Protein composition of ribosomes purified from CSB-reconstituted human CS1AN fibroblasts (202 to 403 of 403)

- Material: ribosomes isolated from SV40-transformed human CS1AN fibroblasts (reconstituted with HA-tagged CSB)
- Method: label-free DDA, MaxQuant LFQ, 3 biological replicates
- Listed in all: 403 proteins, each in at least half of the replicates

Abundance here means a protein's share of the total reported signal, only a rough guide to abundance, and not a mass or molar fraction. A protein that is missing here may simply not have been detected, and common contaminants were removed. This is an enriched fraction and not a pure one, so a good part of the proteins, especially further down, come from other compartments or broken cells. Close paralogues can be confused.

202. H1-5 [210 ppm, known location: nucleus and chromosome]
203. STAU2 [210 ppm, known location: cytoplasm and nucleus]
204. TOP1 [210 ppm, known location: nucleus and nucleolus]
205. ACOT9 [210 ppm, known location: mitochondrion]
206. HERC2 [200 ppm, known location: cytoplasm and cytoskeleton]
207. RBM34 [200 ppm, known location: nucleus and nucleolus]
208. PFN1 [200 ppm, found in 2 of 3, known location: cytoplasm and cytoskeleton]
209. ITGB1 [200 ppm, known location: cell membrane and cell projection]
210. YTHDF2 [200 ppm, found in 2 of 3, known location: cytoplasm and cytosol]
211. MRPS27 [200 ppm, known location: cytoplasm and mitochondrion]
212. MRPS18B [190 ppm, known location: mitochondrion]
213. PELP1 [190 ppm, known location: nucleus and nucleolus]
214. MATR3 [190 ppm, known location: nucleus]
215. SET [190 ppm, found in 2 of 3, known location: cytoplasm and cytosol]
216. HSPD1 [190 ppm, found in 2 of 3, known location: mitochondrion]
217. ZC3HAV1 [190 ppm, known location: cytoplasm and nucleus]
218. ANXA2/ANXA2P2 [190 ppm, known location: secreted and extracellular space]
219. PRRC2C [180 ppm, known location: cytoplasm and stress granule]
220. GANAB [180 ppm, known location: endoplasmic reticulum and Golgi]
221. RBM8A [170 ppm, known location: nucleus and cytoplasm]
222. CAD [170 ppm, known location: cytoplasm and nucleus]
223. HSPA1B/HSPA1A [170 ppm, found in 2 of 3, known location: cytoplasm and cytoskeleton]
224. DDOST [160 ppm, known location: endoplasmic reticulum]
225. SART3 [160 ppm, known location: nucleus and nucleoplasm]
226. DUSP12 [160 ppm, found in 2 of 3, known location: nucleus and cytoplasm]
227. TUFM [160 ppm, found in 2 of 3, known location: mitochondrion]
228. CSE1L [150 ppm, known location: cytoplasm and nucleus]
229. PARP4 [150 ppm, known location: cytoplasm and nucleus]
230. TUBA1B [150 ppm, found in 2 of 3, known location: cytoplasm and cytoskeleton]
231. ALYREF [150 ppm, found in 2 of 3, known location: nucleus and cytoplasm]
232. EIF4A3 [150 ppm, known location: nucleus and cytoplasm]
233. TARDBP [150 ppm, known location: nucleus and cytoplasm]
234. MYOF [150 ppm, known location: cell membrane and nucleus]
235. XRCC6 [150 ppm, known location: nucleus and chromosome]
236. PGRMC1 [150 ppm, known location: microsome membrane and smooth endoplasmic reticulum membrane]
237. KTN1 [150 ppm, known location: endoplasmic reticulum]
238. SNRNP70 [140 ppm, found in 2 of 3, known location: nucleus and nucleoplasm]
239. SF3B2 [140 ppm, known location: nucleus]
240. MRPS25 [140 ppm, known location: mitochondrion]
241. EMD [140 ppm, known location: nucleus]
242. SF3B1 [140 ppm, known location: nucleus]
243. PYM1 [140 ppm, known location: cytoplasm and nucleus]
244. PSMD2 [140 ppm]
245. HDLBP [140 ppm, known location: cytoplasm and nucleus]
246. JAK1 [140 ppm, known location: endomembrane system]
247. VAPA [140 ppm, known location: endoplasmic reticulum and cell membrane]
248. NOP2 [130 ppm, known location: nucleus and nucleolus]
249. LLPH [130 ppm, found in 2 of 3, known location: nucleus and nucleolus]
250. NOP58 [130 ppm, known location: nucleus and nucleolus]
251. TRMT10C [130 ppm, known location: mitochondrion]
252. EPRS1 [130 ppm, known location: cytoplasm and cytosol]
253. MYO1B [130 ppm]
254. GNL2 [130 ppm, found in 2 of 3, known location: nucleus and nucleolus]
255. HNRNPF [130 ppm, known location: nucleus and nucleoplasm]
256. VAPB [120 ppm, found in 2 of 3, known location: endoplasmic reticulum]
257. MTREX [120 ppm, known location: nucleus and nucleoplasm]
258. TOP2A [120 ppm, found in 2 of 3, known location: cytoplasm and nucleus]
259. GCN1 [120 ppm, known location: cytoplasm]
260. DKC1 [120 ppm, known location: nucleus and nucleolus]
261. LDHA [120 ppm, known location: cytoplasm]
262. TRIM28 [110 ppm, found in 2 of 3, known location: nucleus]
263. DNAJA2 [110 ppm, found in 2 of 3, known location: membrane]
264. PNN [110 ppm, found in 2 of 3, known location: nucleus and cell junction]
265. ZFR [110 ppm, known location: nucleus and cytoplasm]
266. MRPS5 [110 ppm, found in 2 of 3, known location: mitochondrion]
267. LOX [110 ppm, found in 2 of 3, known location: secreted and extracellular space]
268. ATP2B4 [110 ppm, known location: cell membrane and cell projection]
269. TRMT1L [100 ppm, found in 2 of 3, known location: nucleus and nucleolus]
270. SLC7A5 [100 ppm, found in 2 of 3, known location: apical cell membrane and cell membrane]
271. SACM1L [100 ppm, known location: endoplasmic reticulum and Golgi]
272. ZBTB11 [100 ppm, known location: nucleus and nucleolus]
273. GNAI2 [99 ppm, found in 2 of 3, known location: cytoplasm and cytoskeleton]
274. ZNF385A [98 ppm, known location: cytoplasm and nucleus]
275. UBAP2L [98 ppm, known location: nucleus and chromosome]
276. PRPF8 [98 ppm, found in 2 of 3, known location: nucleus]
277. PUM1 [98 ppm, known location: cytoplasm and p-body]
278. IGF2BP3 [96 ppm, known location: nucleus and cytoplasm]
279. LTN1 [96 ppm, known location: cytoplasm and cytosol]
280. NEMF [95 ppm, known location: cytoplasm and cytosol]
281. NOP16 [94 ppm, known location: nucleus and nucleolus]
282. ATP5F1A [93 ppm, found in 2 of 3, known location: mitochondrion and cell membrane]
283. DDX27 [92 ppm, found in 2 of 3, known location: nucleus and nucleolus]
284. DNAJC21 [91 ppm, found in 2 of 3, known location: cytoplasm and nucleus]
285. ENO1 [91 ppm, known location: cytoplasm and cell membrane]
286. TRIM56 [90 ppm, known location: cytoplasm]
287. SRP68 [90 ppm, known location: cytoplasm and nucleus]
288. CTNND1 [89 ppm, known location: cell junction and adherens junction]
289. CTSB [89 ppm, found in 2 of 3, known location: lysosome and melanosome]
290. EIF3A [89 ppm, known location: cytoplasm]
291. IPO7 [88 ppm, known location: cytoplasm and nucleus]
292. FLNB [86 ppm, found in 2 of 3, known location: cytoplasm and cell cortex]
293. NAP1L4 [86 ppm, known location: nucleus and cytoplasm]
294. HSP90B1 [85 ppm, known location: endoplasmic reticulum and sarcoplasmic reticulum lumen]
295. FTSJ3 [85 ppm, known location: nucleus and nucleolus]
296. SRPRB [83 ppm, found in 2 of 3, known location: endoplasmic reticulum]
297. WDR18 [82 ppm, found in 2 of 3, known location: nucleus and nucleolus]
298. ERLIN1 [81 ppm, found in 2 of 3, known location: endoplasmic reticulum]
299. PRRC2A [81 ppm, found in 2 of 3, known location: cytoplasm and nucleus]
300. RBM28 [81 ppm, known location: nucleus and nucleolus]
301. NMD3 [80 ppm, found in 2 of 3, known location: cytoplasm and nucleus]
302. KHDRBS1 [77 ppm, found in 2 of 3, known location: nucleus and cytoplasm]
303. ALDOA [75 ppm, known location: cytoplasm and myofibril]
304. RSL1D1 [75 ppm, found in 2 of 3, known location: nucleus and nucleolus]
305. AHNAK [75 ppm, known location: nucleus]
306. MAGED2 [74 ppm, found in 2 of 3]
307. DNAJB12 [74 ppm, known location: endoplasmic reticulum and nucleus]
308. CCN1 [73 ppm, found in 2 of 3, known location: secreted]
309. PHGDH [73 ppm, found in 2 of 3]
310. RDH11 [72 ppm, found in 2 of 3, known location: endoplasmic reticulum]
311. PUM3 [72 ppm, found in 2 of 3, known location: nucleus and nucleolus]
312. TFRC [71 ppm, found in 2 of 3, known location: cell membrane and melanosome]
313. TGOLN2 [71 ppm, known location: cell membrane and Golgi]
314. PLEC [70 ppm, known location: cytoplasm and cytoskeleton]
315. SMC4 [69 ppm, known location: nucleus and cytoplasm]
316. RBMS1 [68 ppm, found in 2 of 3, known location: nucleus]
317. ZCCHC3 [66 ppm, found in 2 of 3, known location: cytoplasm]
318. PPAN [65 ppm, found in 2 of 3, known location: nucleus and nucleolus]
319. SRPK2 [65 ppm, found in 2 of 3, known location: cytoplasm and nucleus]
320. EIF2S3/EIF2S3B [64 ppm, found in 2 of 3, known location: cytoplasm and cytosol]
321. CCAR2 [64 ppm, found in 2 of 3, known location: nucleus and cytoplasm]
322. STRAP [64 ppm, found in 2 of 3, known location: cytoplasm and nucleus]
323. MRPL11 [64 ppm, found in 2 of 3, known location: mitochondrion]
324. VCP [63 ppm, found in 2 of 3, known location: cytoplasm and cytosol]
325. SERPINH1 [62 ppm, found in 2 of 3, known location: endoplasmic reticulum]
326. ATP5F1B [62 ppm, found in 2 of 3, known location: mitochondrion]
327. BOP1 [62 ppm, known location: nucleus and nucleolus]
328. RBM4 [62 ppm, found in 2 of 3, known location: nucleus and nucleolus]
329. FUBP3 [61 ppm, found in 2 of 3, known location: nucleus]
330. HK1 [61 ppm, found in 2 of 3, known location: mitochondrion and cytoplasm]
331. TEP1 [61 ppm, known location: nucleus and chromosome]
332. PIK3C2A [60 ppm, found in 2 of 3, known location: cell membrane and cytoplasmic vesicle]
333. HLA-C [60 ppm, found in 2 of 3, known location: cell membrane and endoplasmic reticulum]
334. ASCC3 [60 ppm, found in 2 of 3, known location: nucleus and cytoplasm]
335. GEMIN6 [59 ppm, found in 2 of 3, known location: nucleus and nucleoplasm]
336. YTHDC2 [59 ppm, known location: cytoplasm and perinuclear region]
337. SRSF2 [58 ppm, known location: nucleus and nucleoplasm]
338. ITGA6 [58 ppm, known location: cell membrane]
339. SRSF9 [58 ppm, found in 2 of 3, known location: nucleus]
340. NACA [55 ppm, known location: cytoplasm and nucleus]
341. NIFK [54 ppm, found in 2 of 3, known location: nucleus and nucleolus]
342. GTPBP10 [54 ppm, found in 2 of 3, known location: nucleus and nucleolus]
343. ATL3 [54 ppm, found in 2 of 3, known location: endoplasmic reticulum]
344. HSP90AA1 [53 ppm, found in 2 of 3, known location: nucleus and cytoplasm]
345. SPATS2 [53 ppm, found in 2 of 3, known location: cytoplasm]
346. GNAS [53 ppm, found in 2 of 3, known location: cell membrane]
347. EIF4G2 [52 ppm, found in 2 of 3]
348. LARP7 [50 ppm, found in 2 of 3, known location: nucleus and nucleoplasm]
349. PRPF6 [49 ppm, found in 2 of 3, known location: nucleus and nucleoplasm]
350. DARS1 [49 ppm, found in 2 of 3, known location: cytoplasm and cytosol]
351. SRPRA [48 ppm, found in 2 of 3, known location: endoplasmic reticulum]
352. CDS2 [46 ppm, known location: endoplasmic reticulum]
353. B2M [46 ppm, found in 2 of 3, known location: secreted and cell surface]
354. EIF4A1 [46 ppm, found in 2 of 3, known location: cytoplasm and perinuclear region]
355. ABCF1 [45 ppm, found in 2 of 3, known location: cytoplasm and nucleus]
356. RER1 [45 ppm, found in 2 of 3, known location: Golgi]
357. CLPX [44 ppm, found in 2 of 3, known location: mitochondrion]
358. RFC3 [44 ppm, found in 2 of 3, known location: nucleus]
359. CTNNB1 [43 ppm, known location: cytoplasm and nucleus]
360. DDRGK1 [43 ppm, found in 2 of 3, known location: endoplasmic reticulum]
361. SMARCA5 [42 ppm, found in 2 of 3, known location: nucleus and chromosome]
362. CHMP4B [41 ppm, found in 2 of 3, known location: cytoplasm and cytosol]
363. RFC2 [41 ppm, found in 2 of 3, known location: nucleus]
364. PTK7 [39 ppm, found in 2 of 3, known location: membrane and cell junction]
365. RNF213 [39 ppm, found in 2 of 3, known location: cytoplasm and cytosol]
366. NKRF [38 ppm, known location: nucleus and nucleolus]
367. OGFR [38 ppm, found in 2 of 3, known location: cytoplasm and nucleus]
368. AGO2 [37 ppm, found in 2 of 3, known location: cytoplasm and p-body]
369. CCT8 [37 ppm, found in 2 of 3, known location: cytoplasm and cytoskeleton]
370. BMS1 [36 ppm, found in 2 of 3, known location: nucleus and nucleolus]
371. TPI1 [36 ppm, found in 2 of 3, known location: cytoplasm]
372. TMX3 [35 ppm, found in 2 of 3, known location: endoplasmic reticulum]
373. XPO1 [35 ppm, found in 2 of 3, known location: cytoplasm and nucleus]
374. TARBP2 [34 ppm, found in 2 of 3, known location: cytoplasm and perinuclear region]
375. EIF3B [33 ppm, found in 2 of 3, known location: cytoplasm and stress granule]
376. UBE3C [33 ppm, found in 2 of 3]
377. SF3B3 [32 ppm, found in 2 of 3, known location: nucleus]
378. IQGAP1 [32 ppm, found in 2 of 3, known location: cell membrane and nucleus]
379. SMC2 [32 ppm, found in 2 of 3, known location: nucleus and cytoplasm]
380. PTMS [31 ppm, found in 2 of 3]
381. UTP18 [29 ppm, found in 2 of 3, known location: nucleus and nucleolus]
382. RCN3 [29 ppm, found in 2 of 3, known location: endoplasmic reticulum]
383. IQGAP3 [29 ppm]
384. GAPDH [28 ppm, found in 2 of 3, known location: cytoplasm and cytosol]
385. PKM [27 ppm, found in 2 of 3, known location: cytoplasm and nucleus]
386. LRP1 [27 ppm, found in 2 of 3, known location: cell membrane and membrane]
387. GTF3C1 [25 ppm, found in 2 of 3, known location: nucleus]
388. DCTN1 [25 ppm, found in 2 of 3, known location: cytoplasm and cytoskeleton]
389. PRKCSH [24 ppm, found in 2 of 3, known location: endoplasmic reticulum]
390. GOLIM4 [23 ppm, found in 2 of 3, known location: Golgi and endosome membrane]
391. SAMD4B [23 ppm, found in 2 of 3, known location: cytoplasm and nucleus]
392. MYO5A [22 ppm, found in 2 of 3]
393. LRRC8C [21 ppm, found in 2 of 3, known location: cell membrane and endoplasmic reticulum]
394. MAGED1 [21 ppm, found in 2 of 3, known location: cytoplasm and cell membrane]
395. SENP3 [20 ppm, found in 2 of 3, known location: nucleus and nucleolus]
396. LAS1L [20 ppm, found in 2 of 3, known location: nucleus and nucleolus]
397. NUP93 [19 ppm, found in 2 of 3, known location: nucleus and nuclear pore complex]
398. ZC3H18 [18 ppm, found in 2 of 3, known location: nucleus]
399. ZNF346 [16 ppm, found in 2 of 3, known location: nucleus and nucleolus]
400. SLC35B2 [15 ppm, found in 2 of 3, known location: Golgi]
401. CASC3 [15 ppm, found in 2 of 3, known location: cytoplasm and perinuclear region]
402. PCM1 [15 ppm, found in 2 of 3, known location: cytoplasm and cytoskeleton]
403. ASPM [14 ppm, found in 2 of 3, known location: cytoplasm and cytoskeleton]